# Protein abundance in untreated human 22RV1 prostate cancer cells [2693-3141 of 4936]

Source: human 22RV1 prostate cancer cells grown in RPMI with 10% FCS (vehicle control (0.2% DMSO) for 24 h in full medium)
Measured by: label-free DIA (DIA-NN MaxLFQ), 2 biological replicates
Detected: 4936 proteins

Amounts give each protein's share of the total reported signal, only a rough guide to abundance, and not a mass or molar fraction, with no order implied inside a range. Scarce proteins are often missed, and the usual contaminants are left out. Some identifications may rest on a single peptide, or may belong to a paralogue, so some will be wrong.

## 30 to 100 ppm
ANXA3 (Annexin A3)
CREBBP (CREB-binding protein)
DDX19A (ATP-dependent RNA helicase DDX19A)
GGA2 (ADP-ribosylation factor-binding protein GGA2)
GNAS (Guanine nucleotide-binding protein G(s) subunit alpha isoforms short)
LAMB2 (Laminin subunit beta-2)
POLR1C (DNA-directed RNA polymerases I and III subunit RPAC1)
RAVER1 (Ribonucleoprotein PTB-binding 1)
RTL8C (Retrotransposon Gag-like protein 8C)
SAFB (Scaffold attachment factor B1)
SNCG (Gamma-synuclein)

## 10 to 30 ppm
AASDHPPT (L-aminoadipate-semialdehyde dehydrogenase-phosphopantetheinyl transferase)
ABCF2 (ATP-binding cassette sub-family F member 2)
ABLIM1 (Actin-binding LIM protein 1)
ACAD10 (Acyl-CoA dehydrogenase family member 10)
ACADSB (Short/branched chain specific acyl-CoA dehydrogenase, mitochondrial)
ACO1 (Cytoplasmic aconitate hydratase)
ACTR5 (Actin-related protein 5)
ACYP1 (Acylphosphatase-1)
AFG2B (ATPase family gene 2 protein homolog B)
AGA (N(4)-(beta-N-acetylglucosaminyl)-L-asparaginase)
AK6 (Adenylate kinase isoenzyme 6)
ALKBH5 (RNA demethylase ALKBH5)
AMPD2 (AMP deaminase 2)
ANAPC2 (Anaphase-promoting complex subunit 2)
ANKLE2 (Ankyrin repeat and LEM domain-containing protein 2)
AP1M1 (AP-1 complex subunit mu-1)
AP1M2 (AP-1 complex subunit mu-2)
AP2S1 (AP-2 complex subunit sigma)
APLP2 (Amyloid beta precursor like protein 2)
ARF6 (ADP-ribosylation factor 6)
ARHGEF1 (Rho guanine nucleotide exchange factor 1)
ARMT1 (Damage-control phosphatase ARMT1)
ARPC1B (Actin-related protein 2/3 complex subunit 1B)
ATP6V0A1 (V-type proton ATPase 116 kDa subunit a 1)
ATP6V1F (V-type proton ATPase subunit F)
ATPAF1 (ATP synthase mitochondrial F1 complex assembly factor 1)
ATXN3 (Ataxin-3)
AVL9 (Late secretory pathway protein AVL9 homolog)
B4GALT1 (Beta-1,4-galactosyltransferase 1)
BCAP29 (B-cell receptor-associated protein 29)
BCL7A (B-cell CLL/lymphoma 7 protein family member A)
BDH1 (D-beta-hydroxybutyrate dehydrogenase, mitochondrial)
BDH2 (Dehydrogenase/reductase SDR family member 6)
BLOC1S1 (Biogenesis of lysosome-related organelles complex 1 subunit 1)
BRIX1 (Ribosome biogenesis protein BRX1 homolog)
C1orf174 (UPF0688 protein C1orf174)
C1orf198 (Uncharacterized protein C1orf198)
C5orf24 (UPF0461 protein C5orf24)
C6orf132 (Uncharacterized protein C6orf132)
CA6 (Carbonic anhydrase 6)
CAAP1 (Caspase activity and apoptosis inhibitor 1)
CAMSAP3 (Calmodulin-regulated spectrin-associated protein 3)
CBX8 (Chromobox protein homolog 8)
CCDC134 (Coiled-coil domain-containing protein 134)
CCDC43 (Coiled-coil domain-containing protein 43)
CCDC93 (Coiled-coil domain-containing protein 93)
CD59 (CD59 glycoprotein)
CDC42EP1 (Cdc42 effector protein 1)
CDK4 (Cyclin-dependent kinase 4)
CDK5 (Cyclin-dependent kinase 5)
CEBPB (CCAAT/enhancer-binding protein beta)
CENPK (Centromere protein K)
CENPU (Centromere protein U)
CEP97 (Centrosomal protein of 97 kDa)
CETN3 (Centrin-3)
CHTF18 (Chromosome transmission fidelity protein 18 homolog)
CHUK (Inhibitor of nuclear factor kappa-B kinase subunit alpha)
CIZ1 (Cip1-interacting zinc finger protein)
CLEC3B (Tetranectin)
CLIC3 (Chloride intracellular channel protein 3)
CLN5 (Bis(monoacylglycero)phosphate synthase CLN5)
CLPB (Mitochondrial disaggregase)
CMTM4 (CKLF-like MARVEL transmembrane domain-containing protein 4)
CNOT1 (CCR4-NOT transcription complex subunit 1)
CNOT11 (CCR4-NOT transcription complex subunit 11)
CNOT7 (CCR4-NOT transcription complex subunit 7)
COA3 (Cytochrome c oxidase assembly factor 3 homolog, mitochondrial)
COG5 (Conserved oligomeric Golgi complex subunit 5)
COL6A3 (Collagen alpha-3(VI) chain)
COMMD10 (COMM domain-containing protein 10)
COMMD8 (COMM domain-containing protein 8)
COPS6 (COP9 signalosome complex subunit 6)
COX16 (Cytochrome c oxidase assembly protein COX16 homolog, mitochondrial)
COX17 (Cytochrome c oxidase copper chaperone)
CPTP (Ceramide-1-phosphate transfer protein)
CRYBG1 (Beta/gamma crystallin domain-containing protein 1)
CSNK1A1 (Casein kinase I isoform alpha)
CST3 (Cystatin-C)
CSTF3 (Cleavage stimulation factor subunit 3)
CTBP1 (C-terminal-binding protein 1)
CUL3 (Cullin-3)
CUX1 (Homeobox protein cut-like 1)
CXorf38 (Uncharacterized protein CXorf38)
CYRIA (CYFIP-related Rac1 interactor A)
DBT (Lipoamide acyltransferase component of branched-chain alpha-keto acid dehydrogenase complex, mitochondrial)
DDX3Y (ATP-dependent RNA helicase DDX3Y)
DDX56 (Probable ATP-dependent RNA helicase DDX56)
DHX29 (ATP-dependent RNA helicase DHX29)
DKC1 (H/ACA ribonucleoprotein complex subunit DKC1)
DLG1 (Disks large homolog 1)
DLGAP5 (Disks large-associated protein 5)
DMAP1 (DNA methyltransferase 1-associated protein 1)
DNAJB14 (DnaJ homolog subfamily B member 14)
DNAJC3 (DnaJ homolog subfamily C member 3)
DNPH1 (5-hydroxymethyl-dUMP N-hydrolase)
DNTTIP1 (Deoxynucleotidyltransferase terminal-interacting protein 1)
DPP3 (Dipeptidyl peptidase 3)
DSN1 (Kinetochore-associated protein DSN1 homolog)
EEA1 (Early endosome antigen 1)
EFHD2 (EF-hand domain-containing protein D2)
EGLN1 (Egl nine homolog 1)
EIF1AD (Probable RNA-binding protein EIF1AD)
EIF3M (Eukaryotic translation initiation factor 3 subunit M)
EIF4ENIF1 (Eukaryotic translation initiation factor 4E transporter)
ELK1 (ETS domain-containing protein Elk-1)
ENDOG (Endonuclease G, mitochondrial)
ERLIN1 (Erlin-1)
ESYT2 (Extended synaptotagmin-2)
ETFDH (Electron transfer flavoprotein-ubiquinone oxidoreductase, mitochondrial)
ETV3 (ETS translocation variant 3)
ETV6 (Transcription factor ETV6)
EXOSC3 (Exosome complex component RRP40)
EYA3 (Protein phosphatase EYA3)
FAF1 (FAS-associated factor 1)
FAM136A (Protein FAM136A)
FAM50B (Protein FAM50B)
FBXL15 (F-box/LRR-repeat protein 15)
FBXO28 (F-box only protein 28)
FDX2 (Ferredoxin-2, mitochondrial)
FGD6 (FYVE, RhoGEF and PH domain-containing protein 6)
FITM2 (Acyl-coenzyme A diphosphatase FITM2)
FKBP9 (Peptidyl-prolyl cis-trans isomerase FKBP9)
FLAD1 (FAD synthase)
FLYWCH2 (FLYWCH family member 2)
FN3KRP (Ketosamine-3-kinase)
FOXJ2 (Forkhead box protein J2)
FOXP4 (Forkhead box protein P4)
FUCA2 (Plasma alpha-L-fucosidase)
GATB (Glutamyl-tRNA(Gln) amidotransferase subunit B, mitochondrial)
GBE1 (1,4-alpha-glucan-branching enzyme)
GEMIN6 (Gem-associated protein 6)
GIGYF2 (GRB10-interacting GYF protein 2)
GMPR2 (GMP reductase 2)
GNL3L (Guanine nucleotide-binding protein-like 3-like protein)
GOLGA8O/GOLGA8N/GOLGA8Q (Golgin subfamily A member 8O)
GOLPH3 (Golgi phosphoprotein 3)
GPD1L (Glycerol-3-phosphate dehydrogenase 1-like protein)
GPR108 (Protein GPR108)
GPT2 (Alanine aminotransferase 2)
GSTM3 (Glutathione S-transferase Mu 3)
GTF2A1 (Transcription initiation factor IIA subunit 1)
GTPBP3 (5-taurinomethyluridine-[tRNA] synthase subunit GTPB3, mitochondrial)
GTSE1 (G2 and S phase-expressed protein 1)
HAT1 (Histone acetyltransferase type B catalytic subunit)
HAUS6 (HAUS augmin-like complex subunit 6)
HDDC3 (Guanosine-3',5'-bis(diphosphate) 3'-pyrophosphohydrolase MESH1)
HDHD3 (Haloacid dehalogenase-like hydrolase domain-containing protein 3)
HEATR1 (HEAT repeat-containing protein 1)
HECTD1 (E3 ubiquitin-protein ligase HECTD1)
HERC1 (Probable E3 ubiquitin-protein ligase HERC1)
HMGA1 (High mobility group protein HMG-I/HMG-Y)
HPF1 (Histone PARylation factor 1)
HSD17B12 (Very-long-chain 3-oxoacyl-CoA reductase)
HSD17B8 ((3R)-3-hydroxyacyl-CoA dehydrogenase)
HSF1 (Heat shock factor protein 1)
ID1 (DNA-binding protein inhibitor ID-1)
IGF2R (Cation-independent mannose-6-phosphate receptor)
IL36G (Interleukin-36 gamma)
IMP3 (U3 small nucleolar ribonucleoprotein protein IMP3)
IMPDH1 (Inosine-5'-monophosphate dehydrogenase 1)
ING5 (Inhibitor of growth protein 5)
INPP5B (Type II inositol 1,4,5-trisphosphate 5-phosphatase)
INPPL1 (Phosphatidylinositol 3,4,5-trisphosphate 5-phosphatase 2)
ISCU (Iron-sulfur cluster assembly enzyme ISCU)
ISOC2 (Isochorismatase domain-containing protein 2)
JUNB (Transcription factor JunB)
KDM5B (Lysine-specific demethylase 5B)
KHDC4 (KH homology domain-containing protein 4)
KHDRBS2 (KH domain-containing, RNA-binding, signal transduction-associated protein 2)
KIAA1191 (Putative monooxygenase p33MONOX)
KIF5B (Kinesin-1 heavy chain)
KIFC1 (Kinesin-like protein KIFC1)
KLC4 (Kinesin light chain 4)
KLK10 (Kallikrein-10)
KTI12 (Protein KTI12 homolog)
LAMC1 (Laminin subunit gamma-1)
LARS2 (Leucine--tRNA ligase, mitochondrial)
LDLR (Low-density lipoprotein receptor)
LGALS3 (Galectin-3)
LGALSL (Galectin-related protein)
LPCAT1 (Lysophosphatidylcholine acyltransferase 1)
LRCH4 (Leucine-rich repeat and calponin homology domain-containing protein 4)
LRPAP1 (Alpha-2-macroglobulin receptor-associated protein)
LSG1 (Large subunit GTPase 1 homolog)
LYSMD3 (LysM and putative peptidoglycan-binding domain-containing protein 3)
MAD2L1BP (MAD2L1-binding protein)
MAIP1 (m-AAA protease-interacting protein 1, mitochondrial)
MAPK14 (Mitogen-activated protein kinase 14)
MAPT (Microtubule-associated protein tau)
MECR (Enoyl-[acyl-carrier-protein] reductase, mitochondrial)
MED18 (Mediator of RNA polymerase II transcription subunit 18)
MED4 (Mediator of RNA polymerase II transcription subunit 4)
MGAT1 (Alpha-1,3-mannosyl-glycoprotein 2-beta-N-acetylglucosaminyltransferase)
MGME1 (Mitochondrial genome maintenance exonuclease 1)
MGST1 (Microsomal glutathione S-transferase 1)
MGST3 (Glutathione S-transferase 3, mitochondrial)
MICALL2 (MICAL-like protein 2)
MIOS (GATOR2 complex protein MIOS)
MIS12 (Protein MIS12 homolog)
MMP21 (Matrix metalloproteinase-21)
MOB3A (MOB kinase activator 3A)
MOCS2 (Molybdopterin synthase catalytic subunit)
MORC3 (MORC family CW-type zinc finger protein 3)
MPI (Mannose-6-phosphate isomerase)
MRM1 (rRNA methyltransferase 1, mitochondrial)
MRM3 (rRNA methyltransferase 3, mitochondrial)
MRPL24 (Large ribosomal subunit protein uL24m)
MRPL43 (Large ribosomal subunit protein mL43)
MRPL44 (Large ribosomal subunit protein mL44)
MRPL45 (Large ribosomal subunit protein mL45)
MRPL47 (Large ribosomal subunit protein uL29m)
MRPL54 (Large ribosomal subunit protein mL54)
MRPL9 (Large ribosomal subunit protein bL9m)
MRPS18A (Large ribosomal subunit protein mL66)
MRPS22 (Small ribosomal subunit protein mS22)
MSL1 (Male-specific lethal 1 homolog)
MTFR2 (Mitochondrial fission regulator 2)
MVP (Major vault protein)
MYH1 (Myosin-1)
MYL6B (Myosin light chain 6B)
MYO1B (Unconventional myosin-Ib)
MYO1D (Unconventional myosin-Id)
MYO6 (Unconventional myosin-VI)
NAA25 (N-alpha-acetyltransferase 25, NatB auxiliary subunit)
NAPB (Beta-soluble NSF attachment protein)
NAPRT (Nicotinate phosphoribosyltransferase)
NAT10 (RNA cytidine acetyltransferase)
NAXD (ATP-dependent (S)-NAD(P)H-hydrate dehydratase)
NCBP1 (Nuclear cap-binding protein subunit 1)
NCBP2AS2 (Protein NCBP2AS2)
NCOA5 (Nuclear receptor coactivator 5)
NDUFA9 (NADH dehydrogenase [ubiquinone] 1 alpha subcomplex subunit 9, mitochondrial)
NDUFS8 (NADH dehydrogenase [ubiquinone] iron-sulfur protein 8, mitochondrial)
NDUFV1 (NADH dehydrogenase [ubiquinone] flavoprotein 1, mitochondrial)
NECAP2 (Adaptin ear-binding coat-associated protein 2)
NECTIN2 (Nectin-2)
NEGR1 (Neuronal growth regulator 1)
NEK9 (Serine/threonine-protein kinase Nek9)
NES (Nestin)
NFATC2IP (NFATC2-interacting protein)
NFIB (Nuclear factor 1 B-type)
NIF3L1 (NIF3-like protein 1)
NIP7 (60S ribosome subunit biogenesis protein NIP7 homolog)
NOL9 (Polynucleotide 5'-hydroxyl-kinase NOL9)
NPDC1 (Neural proliferation differentiation and control protein 1)
NPHP1 (Nephrocystin-1)
NR2C2AP (Nuclear receptor 2C2-associated protein)
NRBF2 (Nuclear receptor-binding factor 2)
NSMCE2 (E3 SUMO-protein ligase NSE2)
NSUN5 (28S rRNA (cytosine-C(5))-methyltransferase)
NT5C3B (7-methylguanosine phosphate-specific 5'-nucleotidase)
NUBPL (Iron-sulfur cluster transfer protein NUBPL)
NUCB2 (Nucleobindin-2)
NUCKS1 (Nuclear ubiquitous casein and cyclin-dependent kinase substrate 1)
NUDT4 (Diphosphoinositol polyphosphate phosphohydrolase 2)
NUMA1 (Nuclear mitotic apparatus protein 1)
NUMB (Protein numb homolog)
NUP155 (Nuclear pore complex protein Nup155)
NUP54 (Nucleoporin p54)
ORC2 (Origin recognition complex subunit 2)
ORC6 (Origin recognition complex subunit 6)
P3H3 (Prolyl 3-hydroxylase 3)
PAAF1 (Proteasomal ATPase-associated factor 1)
PARN (Poly(A)-specific ribonuclease PARN)
PCDHGB5 (Protocadherin gamma-B5)
PCNT (Pericentrin)
PDE12 (2',5'-phosphodiesterase 12)
PDXK (Pyridoxal kinase)
PEX1 (Peroxisomal ATPase PEX1)
PFKFB2 (6-phosphofructo-2-kinase/fructose-2,6-bisphosphatase 2)
PGM3 (Phosphoacetylglucosamine mutase)
PHC2 (Polyhomeotic-like protein 2)
PHC3 (Polyhomeotic-like protein 3)
PI4K2A (Phosphatidylinositol 4-kinase type 2-alpha)
PICK1 (PRKCA-binding protein)
PIGS (GPI-anchor transamidase component PIGS)
PINX1 (PIN2/TERF1-interacting telomerase inhibitor 1)
PIP4K2B (Phosphatidylinositol 5-phosphate 4-kinase type-2 beta)
PITHD1 (PITH domain-containing protein 1)
PITRM1 (Presequence protease, mitochondrial)
PLA2G4A (Cytosolic phospholipase A2)
PLCG2 (1-phosphatidylinositol 4,5-bisphosphate phosphodiesterase gamma-2)
PMF1 (Polyamine-modulated factor 1)
POLR2M (DNA-directed RNA polymerase II subunit GRINL1A)
POP1 (Ribonucleases P/MRP protein subunit POP1)
PPAT (Amidophosphoribosyltransferase)
PPCDC (Phosphopantothenoylcysteine decarboxylase)
PPCS (Phosphopantothenate--cysteine ligase)
PPIL3 (Peptidyl-prolyl cis-trans isomerase-like 3)
PPIP5K2 (Inositol hexakisphosphate and diphosphoinositol-pentakisphosphate kinase 2)
PPP1R11 (E3 ubiquitin-protein ligase PPP1R11)
PPP1R18 (Phostensin)
PPP1R21 (Protein phosphatase 1 regulatory subunit 21)
PPP2R5C (Serine/threonine-protein phosphatase 2A 56 kDa regulatory subunit gamma isoform)
PPP2R5D (Serine/threonine-protein phosphatase 2A 56 kDa regulatory subunit delta isoform)
PPP4R3A (Serine/threonine-protein phosphatase 4 regulatory subunit 3A)
PPP4R3B (Serine/threonine-protein phosphatase 4 regulatory subunit 3B)
PREP (Prolyl endopeptidase)
PRKAA1 (5'-AMP-activated protein kinase catalytic subunit alpha-1)
PRKCA (Protein kinase C alpha type)
PTK2 (Focal adhesion kinase 1)
PTRH1 (Peptidyl-tRNA hydrolase)
PTRH2 (Peptidyl-tRNA hydrolase 2, mitochondrial)
RAB3D (Ras-related protein Rab-3D)
RABAC1 (Prenylated Rab acceptor protein 1)
RANBP2 (E3 SUMO-protein ligase RanBP2)
RAP1B (Ras-related protein Rap-1b)
RBM27 (RNA-binding protein 27)
RBM42 (RNA-binding protein 42)
RCN3 (Reticulocalbin-3)
REEP6 (Receptor expression-enhancing protein 6)
RELA (Transcription factor p65)
RELL1 (RELT-like protein 1)
REPS1 (RalBP1-associated Eps domain-containing protein 1)
RER1 (Protein RER1)
REXO4 (RNA exonuclease 4)
RILPL1 (RILP-like protein 1)
RNASEH2B (Ribonuclease H2 subunit B)
RNF114 (E3 ubiquitin-protein ligase RNF114)
RNF167 (E3 ubiquitin-protein ligase RNF167)
RNF2 (E3 ubiquitin-protein ligase RING2)
RO60 (RNA-binding protein RO60)
RPIA (Ribose-5-phosphate isomerase)
RPL13A (Large ribosomal subunit protein uL13)
RPL36AL (Ribosomal protein eL42-like)
RPS4Y1 (Small ribosomal subunit protein eS4, Y isoform 1)
RRP1B (Ribosomal RNA processing protein 1 homolog B)
RWDD4 (RWD domain-containing protein 4)
S100A10 (Protein S100-A10)
SCAMP2 (Secretory carrier-associated membrane protein 2)
SCFD2 (Sec1 family domain-containing protein 2)
SCIN (Scinderin)
SCYL3 (Protein-associating with the carboxyl-terminal domain of ezrin)
SDE2 (Splicing regulator SDE2)
SEC23IP (SEC23-interacting protein)
SEC24D (Protein transport protein Sec24D)
SEL1L (Protein sel-1 homolog 1)
SEMG1 (Semenogelin-1)
SEPTIN6 (Septin-6)
SERPINB13 (Serpin B13)
SERPINB7 (Serpin B7)
SERPINH1 (Serpin H1)
SFT2D2 (Vesicle transport protein SFT2B)
SFT2D3 (Vesicle transport protein SFT2C)
SGSM2 (Small G protein signaling modulator 2)
SGTB (Small glutamine-rich tetratricopeptide repeat-containing protein beta)
SH3GLB1 (Endophilin-B1)
SIGIRR (Single Ig IL-1-related receptor)
SKA3 (Spindle and kinetochore-associated protein 3)
SLC25A10 (Mitochondrial dicarboxylate carrier)
SLC25A20 (Mitochondrial carnitine/acylcarnitine carrier protein)
SMAP1 (Stromal membrane-associated protein 1)
SMARCC1 (SWI/SNF complex subunit SMARCC1)
SMC1A (Structural maintenance of chromosomes protein 1A)
SMCHD1 (Structural maintenance of chromosomes flexible hinge domain-containing protein 1)
SMN1 (Survival motor neuron protein)
SMPDL3B (Acid sphingomyelinase-like phosphodiesterase 3b)
SMU1 (WD40 repeat-containing protein SMU1)
SNCA (Alpha-synuclein)
SNX15 (Sorting nexin-15)
SPAG9 (C-Jun-amino-terminal kinase-interacting protein 4)
SPDEF (SAM pointed domain-containing Ets transcription factor)
SRP68 (Signal recognition particle subunit SRP68)
STAM2 (Signal transducing adapter molecule 2)
STARD10 (START domain-containing protein 10)
STK26 (Serine/threonine-protein kinase 26)
STK38L (Serine/threonine-protein kinase 38-like)
STX16 (Syntaxin-16)
STX18 (Syntaxin-18)
SUGP2 (SURP and G-patch domain-containing protein 2)
SUN1 (SUN domain-containing protein 1)
SUN2 (SUN domain-containing protein 2)
SURF1 (Surfeit locus protein 1)
SWAP70 (Switch-associated protein 70)
TACC1 (Transforming acidic coiled-coil-containing protein 1)
TAF4 (Transcription initiation factor TFIID subunit 4)
TARS2 (Threonine--tRNA ligase, mitochondrial)
TBCC (Tubulin-specific chaperone C)
TBCE (Tubulin-specific chaperone E)
TBL1XR1 (F-box-like/WD repeat-containing protein TBL1XR1)
TCEA2 (Transcription elongation factor A protein 2)
TCEA3 (Transcription elongation factor A protein 3)
TCERG1 (Transcription elongation regulator 1)
TCF12 (Transcription factor 12)
TES (Testin)
TJAP1 (Tight junction-associated protein 1)
TM7SF2 (Delta(14)-sterol reductase TM7SF2)
TMBIM6 (Bax inhibitor 1)
TMED7 (Transmembrane emp24 domain-containing protein 7)
TMEM38B (Trimeric intracellular cation channel type B)
TMX2 (Thioredoxin-related transmembrane protein 2)
TMX4 (Thioredoxin-related transmembrane protein 4)
TNC (Tenascin)
TNIP1 (TNFAIP3-interacting protein 1)
TPMT (Thiopurine S-methyltransferase)
TPX2 (Targeting protein for Xklp2)
TRAPPC1 (Trafficking protein particle complex subunit 1)
TRAPPC2/TRAPPC2B (Trafficking protein particle complex subunit 2)
TRIM24 (Transcription intermediary factor 1-alpha)
TRIM25 (E3 ubiquitin/ISG15 ligase TRIM25)
TRIM33 (E3 ubiquitin-protein ligase TRIM33)
TRIOBP (TRIO and F-actin-binding protein)
TRIP13 (Pachytene checkpoint protein 2 homolog)
TRMT44 (Probable tRNA (uracil-O(2)-)-methyltransferase)
TRNT1 (CCA tRNA nucleotidyltransferase 1, mitochondrial)
TSC22D2 (TSC22 domain family protein 2)
TTC5 (Tetratricopeptide repeat protein 5)
TTN (Titin)
TXNDC9 (Thioredoxin domain-containing protein 9)
UAP1 (UDP-N-acetylhexosamine pyrophosphorylase)
UBA5 (Ubiquitin-like modifier-activating enzyme 5)
UBA6 (Ubiquitin-like modifier-activating enzyme 6)
UBE2G1 (Ubiquitin-conjugating enzyme E2 G1)
UBE3A (Ubiquitin-protein ligase E3A)
UBL7 (Ubiquitin-like protein 7)
UMPS (Uridine 5'-monophosphate synthase)
UNC13B (Protein unc-13 homolog B)
UTRN (Utrophin)
VMA12 (Vacuolar ATPase assembly protein VMA12)
VMA22 (Vacuolar ATPase assembly protein VMA22)
VPS13C (Intermembrane lipid transfer protein VPS13C)
VPS28 (Vacuolar protein sorting-associated protein 28 homolog)
VPS37B (Vacuolar protein sorting-associated protein 37B)
WASHC3 (WASH complex subunit 3)
WBP11 (WW domain-binding protein 11)
WDR12 (Ribosome biogenesis protein WDR12)
WDR18 (WD repeat-containing protein 18)
WDR77 (Methylosome protein WDR77)
XPO7 (Exportin-7)
YOD1 (Ubiquitin thioesterase OTU1)
YY1 (Transcriptional repressor protein YY1)
ZCRB1 (Zinc finger CCHC-type and RNA-binding motif-containing protein 1)
ZG16B (Pancreatic adenocarcinoma up-regulated factor)
ZKSCAN1 (Zinc finger protein with KRAB and SCAN domains 1)
ZNF148 (Zinc finger protein 148)
ZNF185 (Zinc finger protein 185)
ZNF48 (Zinc finger protein 48)
ZNF787 (Zinc finger protein 787)